**Chlorocebus sabaeus EXT2 (Exostosin glycosyltransferase 2)**

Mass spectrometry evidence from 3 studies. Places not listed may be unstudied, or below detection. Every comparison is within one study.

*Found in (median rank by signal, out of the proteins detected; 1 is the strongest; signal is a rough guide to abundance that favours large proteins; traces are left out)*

COS-7 cells; #3100 of 7900 (1 study)
Vero E6 cells (Chlorocebus sabaeus with Severe acute respiratory syndrome coronavirus 2); #2400 of 4300 (1 study)
Vero E6 cells; #4200 of 6100 (1 study)

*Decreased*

SARS-CoV-2 infection (24 h) vs mock [Vero E6 African green monkey kidney cells]: 2-fold (n=3)